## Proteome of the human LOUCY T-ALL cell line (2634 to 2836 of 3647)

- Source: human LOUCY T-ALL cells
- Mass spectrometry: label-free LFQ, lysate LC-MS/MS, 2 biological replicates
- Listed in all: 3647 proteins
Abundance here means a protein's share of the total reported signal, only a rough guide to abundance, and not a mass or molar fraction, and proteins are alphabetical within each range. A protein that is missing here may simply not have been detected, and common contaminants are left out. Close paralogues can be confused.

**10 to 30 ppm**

| gene name | description |
| --- | --- |
| AAMDC | Mth938 domain-containing protein |
| ACY1 | Aminoacylase-1 |
| AHCTF1 | Protein ELYS |
| AMPD3 | AMP deaminase 3 |
| ANKRD17 | Ankyrin repeat domain-containing protein 17 |
| AP3S1 | AP-3 complex subunit sigma-1 |
| APOOL | MICOS complex subunit MIC27 |
| ARAP1 | Arf-GAP with Rho-GAP domain, ANK repeat and PH domain-containing protein 1 |
| ARHGAP17 | Rho GTPase-activating protein 17 |
| ARMC1 | Armadillo repeat-containing protein 1 |
| ARMC6 | Armadillo repeat-containing protein 6 |
| ASCC1 | Activating signal cointegrator 1 complex subunit 1 |
| ASL | Argininosuccinate lyase |
| ATP2C1 | Calcium-transporting ATPase type 2C member 1 |
| ATXN2 | Ataxin-2 |
| BCKDHB | 2-oxoisovalerate dehydrogenase subunit beta, mitochondrial |
| BMP2K | BMP-2-inducible protein kinase |
| BRAT1 | Integrator complex assembly factor BRAT1 |
| BRI3BP/ARHGEF17 | BRI3-binding protein |
| BTK | Tyrosine-protein kinase BTK |
| BUB1B | Mitotic checkpoint serine/threonine-protein kinase BUB1 beta |
| BUD13 | BUD13 homolog |
| CAST | Calpastatin |
| CCDC88A | Girdin |
| CCNT1 | Cyclin-T1 |
| CD247 | T-cell surface glycoprotein CD3 zeta chain |
| CDC16 | Cell division cycle protein 16 homolog |
| CDC40 | Pre-mRNA-processing factor 17 |
| CDC45 | Cell division control protein 45 homolog |
| CDK12 | Cyclin-dependent kinase 12 |
| CEBPZ | CCAAT/enhancer-binding protein zeta |
| CERT1 | Ceramide transfer protein |
| CHEK1 | Serine/threonine-protein kinase Chk1 |
| CKAP2 | Cytoskeleton-associated protein 2 |
| CLPTM1 | Putative lipid scramblase CLPTM1 |
| COX17 | Cytochrome c oxidase copper chaperone |
| CPSF4/CPSF4L | Cleavage and polyadenylation specificity factor subunit 4 |
| CREB1/CREM | Cyclic AMP-responsive element-binding protein 1 |
| CUSTOS | Protein CUSTOS |
| CUX1 | Homeobox protein cut-like 1 |
| DAXX | Death domain-associated protein 6 |
| DBT | Lipoamide acyltransferase component of branched-chain alpha-keto acid dehydrogenase complex, mitochondrial |
| DDX24 | ATP-dependent RNA helicase DDX24 |
| DLGAP5 | Disks large-associated protein 5 |
| DNTTIP2 | Deoxynucleotidyltransferase terminal-interacting protein 2 |
| DTX3L | E3 ubiquitin-protein ligase DTX3L |
| DYNC1LI2 | Cytoplasmic dynein 1 light intermediate chain 2 |
| ECPAS | Proteasome adapter and scaffold protein ECM29 |
| EED | Polycomb protein EED |
| EIF1AD | Probable RNA-binding protein EIF1AD |
| ERBIN/LRRC7 | Erbin |
| ERCC5 | DNA excision repair protein ERCC-5 |
| ERCC6L | DNA excision repair protein ERCC-6-like |
| EXOSC3 | Exosome complex component RRP40 |
| FAM114A2 | Protein FAM114A2 |
| FAM98A | Protein FAM98A |
| FANCD2 | Fanconi anemia group D2 protein |
| FMR1 | Fragile X messenger ribonucleoprotein 1 |
| FXR2 | RNA-binding protein FXR2 |
| GABARAPL2/GABARAPL1 | Gamma-aminobutyric acid receptor-associated protein-like 2 |
| GABPB1 | GA-binding protein subunit beta-1 |
| GINS2 | DNA replication complex GINS protein PSF2 |
| GLG1 | Golgi apparatus protein 1 |
| GM2A | Ganglioside GM2 activator |
| GNG5 | Guanine nucleotide-binding protein G(I)/G(S)/G(O) subunit gamma-5 |
| GOLT1B | Vesicle transport protein GOT1B |
| GPA33 | Cell surface A33 antigen |
| GPATCH8/ZNF804A/ZNF804B | G patch domain-containing protein 8 |
| GSE1 | Genetic suppressor element 1 |
| GUK1 | Guanylate kinase |
| GYS1 | Glycogen [starch] synthase, muscle |
| HCCS | Holocytochrome c-type synthase |
| HDAC3 | Histone deacetylase 3 |
| HDDC2 | 5'-deoxynucleotidase HDDC2 |
| HEATR3 | HEAT repeat-containing protein 3 |
| HMCES | Abasic site processing protein HMCES |
| HOOK3 | Protein Hook homolog 3 |
| HSD17B8 | (3R)-3-hydroxyacyl-CoA dehydrogenase |
| HTT | Huntingtin |
| IGF2BP2 | Insulin-like growth factor 2 mRNA-binding protein 2 |
| IKBKB | Inhibitor of nuclear factor kappa-B kinase subunit beta |
| IKBKG | NF-kappa-B essential modulator |
| IL2RG | Cytokine receptor common subunit gamma |
| INPP5B | Type II inositol 1,4,5-trisphosphate 5-phosphatase |
| IPO11 | Importin-11 |
| IPO8 | Importin-8 |
| ITCH/WWP1 | E3 ubiquitin-protein ligase Itchy homolog |
| JAK1 | Tyrosine-protein kinase JAK1 |
| KDM2A | Lysine-specific demethylase 2A |
| KGD4 | Alpha-ketoglutarate dehydrogenase component 4 |
| KNL1 | Outer kinetochore KNL1 complex subunit KNL1 |
| L2HGDH | L-2-hydroxyglutarate dehydrogenase, mitochondrial |
| LARP4B | La-related protein 4B |
| MAVS | Mitochondrial antiviral-signaling protein |
| MEPCE | 7SK snRNA methylphosphate capping enzyme |
| MFF | Mitochondrial fission factor |
| MRPL13 | Large ribosomal subunit protein uL13m |
| MRPS2 | Small ribosomal subunit protein uS2m |
| MSH3 | DNA mismatch repair protein Msh3 |
| MTHFD1L | Monofunctional C1-tetrahydrofolate synthase, mitochondrial |
| MTOR | Serine/threonine-protein kinase mTOR |
| MYCBP2 | E3 ubiquitin-protein ligase MYCBP2 |
| NAA25 | N-alpha-acetyltransferase 25, NatB auxiliary subunit |
| NACC1 | Nucleus accumbens-associated protein 1 |
| NCAPG2 | Condensin-2 complex subunit G2 |
| NDC80 | Kinetochore protein NDC80 homolog |
| NDUFB1 | NADH dehydrogenase [ubiquinone] 1 beta subcomplex subunit 1 |
| NDUFS2 | NADH dehydrogenase [ubiquinone] iron-sulfur protein 2, mitochondrial |
| NECAP2 | Adaptin ear-binding coat-associated protein 2 |
| NFATC2 | Nuclear factor of activated T-cells, cytoplasmic 2 |
| NHLRC2 | NHL repeat-containing protein 2 |
| NIBAN2 | Protein Niban 2 |
| NOL6 | Nucleolar protein 6 |
| NSD2 | Histone-lysine N-methyltransferase NSD2 |
| NT5DC1 | 5'-nucleotidase domain-containing protein 1 |
| NUCKS1 | Nuclear ubiquitous casein and cyclin-dependent kinase substrate 1 |
| NVL | Nuclear valosin-containing protein-like |
| OARD1 | ADP-ribose glycohydrolase OARD1 |
| OTULIN | Ubiquitin thioesterase otulin |
| PCCB | Propionyl-CoA carboxylase beta chain, mitochondrial |
| PEX19 | Peroxisomal biogenesis factor 19 |
| PHAX | Phosphorylated adapter RNA export protein |
| PIGT | GPI-anchor transamidase component PIGT |
| PLK1 | Serine/threonine-protein kinase PLK1 |
| PPAN | Suppressor of SWI4 1 homolog |
| PPIL3 | Peptidyl-prolyl cis-trans isomerase-like 3 |
| PPWD1 | Peptidylprolyl isomerase domain and WD repeat-containing protein 1 |
| PRCC | Proline-rich protein PRCC |
| PRKAA1 | 5'-AMP-activated protein kinase catalytic subunit alpha-1 |
| PRKAB1 | 5'-AMP-activated protein kinase subunit beta-1 |
| PRKAR2A | cAMP-dependent protein kinase type II-alpha regulatory subunit |
| PRKCH/PRKCE | Protein kinase C eta type |
| PSME4 | Proteasome activator complex subunit 4 |
| PSMG3 | Proteasome assembly chaperone 3 |
| PUS7 | Pseudouridylate synthase 7 homolog |
| Q6ZSR9 | Uncharacterized protein FLJ45252 |
| RABGAP1/RABGAP1L | Rab GTPase-activating protein 1 |
| RABGAP1L | Rab GTPase-activating protein 1-like |
| RABGGTA | Geranylgeranyl transferase type-2 subunit alpha |
| RABL6 | Rab-like protein 6 |
| RASA1 | Ras GTPase-activating protein 1 |
| RBM33 | RNA-binding protein 33 |
| RBM6 | RNA-binding protein 6 |
| RIF1 | Telomere-associated protein RIF1 |
| RIOX1 | Ribosomal oxygenase 1 |
| RNF113A/RNF113B | E3 ubiquitin-protein ligase RNF113A |
| SAP130 | Histone deacetylase complex subunit SAP130 |
| SBNO1/SBNO2 | Protein strawberry notch homolog 1 |
| SCAF11 | Protein SCAF11 |
| SDF4 | 45 kDa calcium-binding protein |
| SETD7 | Histone-lysine N-methyltransferase SETD7 |
| SFSWAP | Splicing factor, suppressor of white-apricot homolog |
| SFXN2 | Sideroflexin-2 |
| SH3PXD2B | SH3 and PX domain-containing protein 2B |
| SHOC2 | Leucine-rich repeat protein SHOC-2 |
| SKIC2 | Superkiller complex protein 2 |
| SLAIN2 | SLAIN motif-containing protein 2 |
| SLC25A13 | Electrogenic aspartate/glutamate antiporter SLC25A13, mitochondrial |
| SLC43A3 | Equilibrative nucleobase transporter 1 |
| SLC7A5/SLC7A7 | Large neutral amino acids transporter small subunit 1 |
| SMAP1 | Stromal membrane-associated protein 1 |
| SMAP2 | Stromal membrane-associated protein 2 |
| SPART | Spartin |
| SRP19 | Signal recognition particle 19 kDa protein |
| SRPRA | Signal recognition particle receptor subunit alpha |
| STAM | Signal transducing adapter molecule 1 |
| STAMBPL1 | AMSH-like protease |
| STRIP1/STRIP2 | Striatin-interacting protein 1 |
| SVIP | Small VCP/p97-interacting protein |
| SWAP70 | Switch-associated protein 70 |
| SYNGR1 | Synaptogyrin-1 |
| TAF5 | Transcription initiation factor TFIID subunit 5 |
| TARS2 | Threonine--tRNA ligase, mitochondrial |
| TBC1D4 | TBC1 domain family member 4 |
| TBL2 | Transducin beta-like protein 2 |
| TCF20 | Transcription factor 20 |
| THAP11 | THAP domain-containing protein 11 |
| THEM6 | Protein THEM6 |
| THUMPD3 | tRNA (guanine(6)-N(2))-methyltransferase THUMP3 |
| TMED3 | Transmembrane emp24 domain-containing protein 3 |
| TMX3 | Protein disulfide-isomerase TMX3 |
| TSC22D3 | TSC22 domain family protein 3 |
| TSR1 | Pre-rRNA-processing protein TSR1 homolog |
| TTC9C | Tetratricopeptide repeat protein 9C |
| UQCRH | Cytochrome b-c1 complex subunit 6, mitochondrial |
| USP19 | Ubiquitin carboxyl-terminal hydrolase 19 |
| UTP15 | U3 small nucleolar RNA-associated protein 15 homolog |
| UTP4 | U3 small nucleolar RNA-associated protein 4 homolog |
| VAC14 | Protein VAC14 homolog |
| VCPIP1 | Deubiquitinating protein VCPIP1 |
| VPS18 | Vacuolar protein sorting-associated protein 18 homolog |
| WAC | WW domain-containing adapter protein with coiled-coil |
| WASHC2A/WASHC2C | WASH complex subunit 2A |
| WDR11 | WD repeat-containing protein 11 |
| WDR76 | WD repeat-containing protein 76 |
| YIPF3 | Protein YIPF3 |
| ZC3H8 | Zinc finger CCCH domain-containing protein 8 |
| ZCCHC3 | Zinc finger CCHC domain-containing protein 3 |
| ZFAND6 | AN1-type zinc finger protein 6 |
| ZMYM4 | Zinc finger MYM-type protein 4 |
| ZMYND8 | MYND-type zinc finger-containing chromatin reader ZMYND8 |
| ZNFX1 | NFX1-type zinc finger-containing protein 1 |
| ZNRD2 | Protein ZNRD2 |